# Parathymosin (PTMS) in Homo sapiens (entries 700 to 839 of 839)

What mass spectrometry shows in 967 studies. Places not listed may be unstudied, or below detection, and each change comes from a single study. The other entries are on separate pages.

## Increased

* day 11 of differentiation vs day 0 iPSCs [human Ff-I01 iPSCs differentiated into hepatocyte-like cells in 2D culture]: 2.7x (n=3)
* day 13 of differentiation vs day 0 iPSCs [human Ff-I01 iPSCs differentiated into hepatocyte-like cells in 2D culture]: 2.5x (n=3)
* pitavastatin (24 h) vs DMSO, in BRAF-inhibitor resistant cells [human K029A melanoma cells]: 1.6x (n=3)
* chronic BRAF-inhibitor resistant vs parental, both DMSO-treated [human K029A melanoma cells]: 1.7x (n=3)
* LNCaP prostate cancer cells vs benign RWPE-1 cells, both in MEM [human LNCaP prostate cancer cells vs human RWPE-1 benign prostate epithelial cells]: 1.6x (n=3)
* day 15 of differentiation vs day 0, wild type [human LUHMES cells differentiated towards neurons in culture]: 3x (n=3)
* squamous cell carcinoma vs adenocarcinoma [early-stage non-small cell lung cancer tumours]: 1.3x (n=32)
* large cell neuroendocrine carcinoma vs adenocarcinoma [early-stage non-small cell lung cancer tumours]: 1.5x (n=10)
* co-culture with neural progenitor cells vs spheroids alone [human MCF-7 breast cancer cells FACS-sorted from 3D spheroids]: 4x (n=4)
* tamoxifen-resistant (TAMR) vs parental, both serum-starved and unstimulated [human MCF7 breast cancer cells]: 2.7x (n=3)
* tamoxifen-resistant (TAMR) cells with 4-hydroxytamoxifen vs parental cells in normal medium [human MCF7 breast cancer cells]: 2.6x (n=3)
* formalin-fixed paraffin-embedded vs fresh frozen preservation [WHO grade I meningioma tumour tissue from patients]: 2.2x (n=8)
* differentiation time point 10 vs time point 1 [human iPSC-derived patterned motor neurons]: 2.8x (n=2)
* day 10 vs day 1 of differentiation, with IGF1 [primary human myotubes differentiated in culture from skeletal muscle myoblasts in serum-free medium]: 1.7x (n=4)
* neural progenitor cells vs pluripotent stem cells [neural progenitor cells differentiated from human induced pluripotent stem cells vs human induced pluripotent stem cells]: 5.6x (n=6)
* 3D neurosphere culture vs 2D monolayer culture [iPSC-derived neural stem cells from human donors]: 1.5x (n=5)
* EZH2 inhibitor vs DMSO [human OCI-Ly18 diffuse large B cell lymphoma cells]: 2.5x (n=4)
* DOT1L inhibitor plus EZH2 inhibitor vs DMSO [human OCI-Ly18 diffuse large B cell lymphoma cells]: 3.4x (n=4)
* DOT1L inhibitor plus EZH2 inhibitor vs DMSO [human OCI-Ly8 diffuse large B cell lymphoma cells]: quantified only in Combination (n=4)
* MEK inhibitor (72 h) vs DMSO [human high-grade serous ovarian cancer cells]: 1.6x (n=3)
* pancreatic ductal adenocarcinoma vs normal [formalin-fixed paraffin-embedded pancreas tissue from people]: 4.2x (n=9)
* β-boswellic acid (50 µM, 48 h) vs untreated [human PC-3 prostate cancer cells]: 1.7x (n=3)
* day 3 vs day 0 of neuronal induction, 2D culture [human ReNcell neural stem cells differentiated into neurons]: 1.6x (n=2)
* day 8 vs day 0 of neuronal induction, 2D culture [human ReNcell neural stem cells differentiated into neurons]: 1.5x (n=2)
* doxycycline-induced EWSR1-FLI1 knockdown vs untreated [human SK-ES-1 Ewing sarcoma cells with doxycycline-inducible EWSR1-FLI1 shRNA]: 1.7x (n=3)
* 4 days vs 0 min of differentiation [human pluripotent stem cells differentiating into cerebral organoids]: 2.5x (n=4)
* 8 days vs 0 min of differentiation [human pluripotent stem cells differentiating into cerebral organoids]: 2.9x (n=4)
* PMA-differentiated M0 macrophages vs undifferentiated THP-1 monocytes [PMA-differentiated human THP-1 macrophages vs human THP-1 cells]: 2.4x (n=3)
* TA shRNA knockdown vs no knockdown, both with doxycycline for 9 days [human WaGa Merkel cell carcinoma cells]: 1.9x (n=3)

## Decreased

* CR-1-31-B (10 nM, 36 h) vs DMSO [human A375 melanoma cells]: 1.5x (n=4)
* actinomycin D + nutlin-3a vs untreated [human A549 lung carcinoma cells (lysate)]: 3.9x (n=3)
* adrenocortical tumour vs normal adrenal tissue [adrenal gland tissue from children]: 1.7x (n=32)
* SARS-CoV-2 infection vs mock, both vehicle-treated [primary normal human bronchial epithelial cells (NHBE) grown in culture]: 1.7x (n=6)
* alpha variant SARS-CoV-2 (7 days) vs not infected [human Calu-3 lung adenocarcinoma cells]: 1.3x (n=3)
* differentiated cells vs stem cells [differentiated epithelial cells of human colon organoids grown in vitro vs stem cells of human colon organoids grown in vitro]: 1.7x (n=3)
* rosiglitazone vs solvent control [adipocytes differentiated in culture from stromal vascular fraction cells of human subcutaneous adipose tissue]: 4.7x (n=7)
* 5 µM clomiphene citrate (24 h) vs untreated [secretome of human fallopian tube secretory epithelial cells expanded in culture from tubal tissue]: 1.6x (n=3)
* BRG1 knockout after 8 months vs early time point [human HCT116 colorectal cancer cells]: 1.3x (n=2)
* MG132 vs DMSO in cysteine-free medium [human HEK293T cells]: 1.7x (n=4)
* HCMV infection (72 h) vs mock, in wild-type cells [human HFF-1 foreskin fibroblasts]: 1.7x (n=4)
* HCMV infection (48 h) vs mock, in ZAP knockout cells [human HFF-1 foreskin fibroblasts]: 2.4x (n=4)
* HCMV infection (72 h) vs mock, in ZAP knockout cells [human HFF-1 foreskin fibroblasts]: 2.2x (n=4)
* vaccinia virus 4 h vs 18 h mock [human HFFF-TERT fibroblasts]: 1.4x (n=3)
* MG132 (from 2 h after infection) vs no MG132, in vaccinia virus infection at 12 h [human HFFF-TERT fibroblasts]: 1.4x (n=3)
* narciclasine (24 h) vs DMSO [human HMC3 microglial cells]: 2.1x (n=3)
* Torin2 (24 h) vs DMSO [human HMC3 microglial cells]: 2.1x (n=3)
* MERS-CoV infection (24 h) vs mock [human Huh7 hepatoma cells]: 1.6x (n=3)
* replicative senescent vs proliferative, both ATP-supplemented [NP-40-soluble fraction of human IMR90 lung fibroblasts]: 1.6x (n=4)
* FAM134A/C double knockout vs wild type [day-12 induced neurons derived from human H9 embryonic stem cells]: 1.5x (n=3)
* FAM134A/B/C triple knockout vs wild type [day-12 induced neurons derived from human H9 embryonic stem cells]: 1.4x (n=3)
* FAM134A/B/C and TEX264 quadruple knockout vs wild type [day-12 induced neurons derived from human H9 embryonic stem cells]: 1.6x (n=3)
* FAM134A/B/C, TEX264 and CCPG1 quintuple knockout vs wild type [day-12 induced neurons derived from human H9 embryonic stem cells]: 1.9x (n=3)
* ATG12 knockout vs wild type [day-12 induced neurons derived from human H9 embryonic stem cells]: 2.5x (n=3)
* aneurysm tissue without thrombus vs control aorta [infrarenal abdominal aorta tissue from human adults]: 2.4x (n=5)
* day 60 vs day 5 of maturation, wild type [human iPSC-derived cardiomyocytes]: 3.4x (n=3)
* day 60 vs day 5 of maturation, cTnC D65A mutant [human iPSC-derived cardiomyocytes]: 6.1x (n=3)
* passage 0 vs day 17 of differentiation [human induced pluripotent stem cells differentiated into keratinocytes in culture]: 4.5x (n=5)
* HSV-1 (MOI 1, 5 days) vs mock infection [human iPSC-derived (KOLF2.1J) neurons differentiated for 21 days]: 1.8x (n=3)
* basal-out suspension culture vs Matrigel culture, both in differentiation medium for 6 days [human jejunal enteroids derived from adult stem cells]: 1.6x (n=4)
* apical-out suspension culture vs Matrigel culture, both in differentiation medium for 6 days [human jejunal enteroids derived from adult stem cells]: 1.8x (n=4)
* pitavastatin (24 h) vs DMSO [human K029A melanoma cells]: 1.4x (n=3)
* pitavastatin plus GGPP vs pitavastatin alone, in BRAF-inhibitor resistant cells [human K029A melanoma cells]: 1.6x (n=3)
* 50 µM forskolin (24 h) vs ethanol solvent control [human KGN granulosa tumor cells]: 1.9x (n=3)
* TGF-β1 (48 h) vs untreated [culture medium of human kidney PDGFRβ+ mesenchymal cells]: 1.7x (n=3)
* TGF-β1 (72 h) vs untreated [culture medium of human kidney PDGFRβ+ mesenchymal cells]: 1.6x (n=3)
* differentiation day 3 (72 h) vs proliferating myoblasts (day -1) [immortalized human KM155C25 skeletal muscle satellite cells]: 1.3x (n=3)
* differentiation day 4 (96 h) vs proliferating myoblasts (day -1) [immortalized human KM155C25 skeletal muscle satellite cells]: 1.5x (n=3)
* hepatocellular carcinoma tumor vs adjacent non-tumor tissue [liver tissue from patients with hepatocellular carcinoma]: 1.7x (n=124)
* lymphocyte-rich hepatocellular carcinoma vs adjacent normal tissue [formalin-fixed paraffin-embedded liver tissue from patients with hepatocellular carcinoma]: 3.2x (n=13)
* severe alcohol-related hepatitis vs healthy liver [RIPA-soluble protein fraction of human liver tissue]: 2.5x (n=11)
* severe alcohol-related hepatitis vs healthy liver [RIPA-insoluble protein fraction of human liver tissue]: 3.6x (n=11)
* MALAT1 knockdown vs negative control [human LM3 hepatocellular carcinoma cells]: 1.8x (n=3)
* co-culture with MDA-MB-231 cells (24 h, Transwell) vs culture alone [human MCF7 breast cancer cells]: 1.3x (n=3)
* palbociclib (7 days) vs DMSO, in serum-containing medium [human MDA-MB-231 breast cancer cells]: 1.4x (n=2)
* TR-57 (150 nM, 48 h) vs DMSO vehicle [human MDA-MB-231 triple-negative breast cancer cells]: 1.5x (n=11)
* MDA-MB-231 triple-negative breast cancer cells vs non-tumorigenic MCF-10A cells [human MDA-MB-231 breast cancer cells vs human MCF-10A breast epithelial cells]: 2.4x (n=9)
* compound T (48 h) vs DMSO [human NCI-H660 cells]: 2.2x (n=3)
* PRLX-93936 (500 nM, 10 h) vs DMSO [human PANC-1 pancreatic cancer cells]: 2.3x (n=3)
* day 59 duct-like organoids vs day 13 pancreatic progenitors [pancreatic cells differentiated in vitro from human embryonic stem cell line HUES8]: 1.6x (n=3)
* PC3 prostate cancer cells vs benign RWPE-1 cells, both in MEM [human PC3 prostate cancer cells vs human RWPE-1 benign prostate epithelial cells]: 1.8x (n=3)
* day 18 vs day 0 of neuronal induction, 3D culture [human ReNcell neural stem cells differentiated into neurons]: 2.1x (n=2)
* palbociclib alone (enlarged) vs palbociclib plus Torin1 for 6 days [human RPE1 cells arrested in G1 with palbociclib]: 1.4x (n=3)
* enlarged cells vs contact-inhibited cells, both in palbociclib for 6 days [human RPE1 cells arrested in G1 with palbociclib]: 2x (n=3)
* rosiglitazone vs DMSO (8 days) [in vitro differentiated human SGBS adipocytes]: 1.9x (n=3)
* 10 µM TBBPS vs DMSO (8 days) [in vitro differentiated human SGBS adipocytes]: 2x (n=4)
* 10 µM TCBPS vs DMSO (8 days) [in vitro differentiated human SGBS adipocytes]: 2.1x (n=4)
* retinoic acid in 10% FBS for 6 days vs undifferentiated [human SH-SY5Y neuroblastoma cells]: 1.6x (n=3)
* 2 days after wounding vs 1 day after wounding [full-thickness skin biopsies from leg wounds of healthy older adults]: 2.3x (n=14)
* 7 days after wounding vs 1 day after wounding [full-thickness skin biopsies from leg wounds of healthy older adults]: 3.3x (n=14)
* periprosthetic joint infection vs non-infectious arthroplasty failure [sonicate fluid from arthroplasty components removed at revision surgery from people]: 1.8x (n=24)
* TBXT-inhibiting DARPin D4 vs control DARPin E3_5, both with non-targeting sgRNA [human UM-Chor1 chordoma cells expressing Cas9]: 2x (n=3)

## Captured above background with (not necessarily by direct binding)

* TurboID-HMGB2 pull-down vs nuclear-localized TurboID control [streptavidin pull-downs of biotinylated proteins from human A375 melanoma cells expressing TurboID-HMGB2 vs streptavidin pull-downs of biotinylated proteins from human A375 melanoma cells expressing nuclear-localized TurboID]: 2.2x (n=3)
* 3xFLAG-AMBRA1 pull-down vs 3xFLAG alone, both with pevonedistat [anti-FLAG pull-downs from human BT-12 atypical teratoid rhabdoid tumor cells]: 3.5x (n=5)
* mutant GFP-ELOF1 pull-down vs GFP alone, untreated [GFP pull-downs from chromatin-enriched fractions of human cells]: quantified only in ELOF1 mutant (n=4)
* 3D spheroids (tumor-initiating cell enriched) vs 2D culture [human L3.6pl pancreatic cancer cells]: 1.3x (n=2)

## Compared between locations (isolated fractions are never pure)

* primary adipocytes vs stromal vascular fraction [Homo sapiens]: 4.9x lower (n=7)
* nucleus vs cytosol, resting cells [Homo sapiens CD4+ T cells]: 4.6x lower (n=3)
* membrane/organelle fraction vs cytosol, resting cells [Homo sapiens CD4+ T cells]: 2.4x lower (n=3)
* nucleus vs cytoplasm in mock-infected cells [Homo sapiens cultured cells]: 10x lower (n=4)
* FOXJ1-positive vs FOXJ1-negative epithelium [laser-microdissected epithelial cells from human fallopian tube lesions and high-grade serous carcinoma]: 1.7x lower (n=25)
* fibroblasts vs embryonic stem cells [Homo sapiens]: 1.7x higher (n=3)
* fibroblasts vs iPSCs [Homo sapiens]: 3.6x higher (n=3)
* foreskin fibroblasts vs HS980 embryonic stem cells [Homo sapiens]: 1.6x higher (n=3)
* HCT116 vs HCT15 cells, both with BSA vehicle [Homo sapiens]: 4.6x higher (n=6)
* HepG2 cells vs PH5CH hepatocytes [Homo sapiens]: 7.1x lower (n=3)
* neurites vs somata, wild-type ZNF804A [Homo sapiens iPSC-derived cortical neurons]: 2.3x lower (n=5)
* KURAMOCHI vs OVSAHO cells [Homo sapiens]: 2.3x higher (n=6)
* KURAMOCHI vs NIHOVCAR3 cells [Homo sapiens]: 2.5x higher (n=6)
* nucleus vs whole cell input [human neural stem cells]: 5.6x lower (n=4)
* nucleus vs cytosol [human neural stem cells]: 6.4x lower (n=4)
* hSYN1::dTomato+ neurons vs SOX2::EGFP+ progenitors at day 40 [Homo sapiens]: 1.8x higher (n=3)
* hSYN1::dTomato+ neurons vs SOX2::EGFP+ progenitors at day 60 [Homo sapiens]: 1.6x higher (n=3)
* hSYN1::dTomato+ neurons vs SOX2::EGFP+ progenitors at day 90 [Homo sapiens]: 1.5x higher (n=3)
* hSYN1::dTomato+ neurons vs SOX2::EGFP+ progenitors at day 120 [Homo sapiens]: 1.9x higher (n=3)
* PC3 vs 22RV1 cells, both vehicle controls in full medium [Homo sapiens]: 7x lower (n=2)
* skull vs pelvis [Homo sapiens]: 2.6x higher (n=15)
* fibroblast-like synoviocytes vs mesenchymal stromal cells [Homo sapiens]: 2.1x lower (n=5)

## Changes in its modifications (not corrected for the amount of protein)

* K4 acetylation (P20962): MS-275 (3 µM, 24 h) vs untreated [human HAP1 cells]: 1.4x lower (n=3)
* S101 phosphorylation (P20962): vvDD-IL2 vaccinia virus infection vs mock [human PANC-1 pancreatic carcinoma cells]: 1.7x higher (n=4)
* S101 phosphorylation (P20962): 4 days vs 0 min of differentiation [human pluripotent stem cells differentiating into cerebral organoids]: 2.6x higher (n=4)
* S101 phosphorylation (P20962): 8 days vs 0 min of differentiation [human pluripotent stem cells differentiating into cerebral organoids]: 2.5x higher (n=4)
* S13 phosphorylation (P20962): vvDD-IL2 vaccinia virus infection vs mock [human PANC-1 pancreatic carcinoma cells]: 1.5x higher (n=4)
* S13 phosphorylation (P20962): USP7 inhibitor (4 h) vs untreated [human retinal pigment epithelial cells]: 1.3x lower (n=2)
* S2 phosphorylation (P20962): 10% serum (10 min) vs untreated [human ML-1 cells]: 1.8x lower (n=4)
* S2 phosphorylation (P20962): ionizing irradiation vs untreated, urea lysis [human U2OS osteosarcoma cells]: 3.1x higher (n=3)
* S2 and/or S5 phosphorylation (P20962): USP7 inhibitor (2 h) vs untreated [human retinal pigment epithelial cells]: 1.7x higher (n=3)
* S29 phosphorylation (P20962): USP7 inhibitor (2 h) vs untreated [human retinal pigment epithelial cells]: 1.6x higher (n=3)
* S29 phosphorylation (P20962): USP7 inhibitor (4 h) vs untreated [human retinal pigment epithelial cells]: 1.5x higher (n=2)
* S5 phosphorylation (P20962): CT45 siRNA vs control siRNA, carboplatin [human 59M ovarian cancer cells]: 2.4x lower (n=4)
* S5 phosphorylation (P20962): 10% serum (10 min) vs untreated [human BT-474 cells]: 1.8x lower (n=4)
* S5 phosphorylation (P20962): 10% serum (10 min) vs untreated [human cardiac myocytes (HCM) in culture]: 1.7x lower (n=4)
* S5 phosphorylation (P20962): 10% serum (10 min) vs untreated [human DLD-1 cells]: 3.5x lower (n=4)
* S5 phosphorylation (P20962): orthochromatic stage vs polychromatophilic stage [FACS-sorted erythroid cells from in vitro differentiation of human CD34+ hematopoietic stem and progenitor cells]: 2.8x higher (n=4)
* S5 phosphorylation (P20962): MRTX1257 (24 h) vs DMSO [human NCI-H358 lung cancer cells]: 1.6x higher (n=4)
* S5 phosphorylation (P20962): tamoxifen-resistant (TAMR) vs parental, both serum-starved and unstimulated [human MCF7 breast cancer cells]: 4.2x higher (n=3)
* S5 phosphorylation (P20962): 500 nM HSND80 (4 h) vs DMSO [human MDA-MB-231 breast cancer cells]: 1.9x lower (n=4)
* S5 phosphorylation (P20962): MRTX1257 (24 h) vs DMSO [human MIA PaCa-2 pancreatic cancer cells]: 1.8x higher (n=4)
* S5 phosphorylation (P20962): 4 days vs 0 min of differentiation [human pluripotent stem cells differentiating into cerebral organoids]: 1.8x higher (n=4)
* S5 phosphorylation (P20962): 8 days vs 0 min of differentiation [human pluripotent stem cells differentiating into cerebral organoids]: 2.5x higher (n=4)
* S5 phosphorylation (P20962): ionizing irradiation vs untreated, urea lysis [human U2OS osteosarcoma cells]: 2.3x higher (n=3)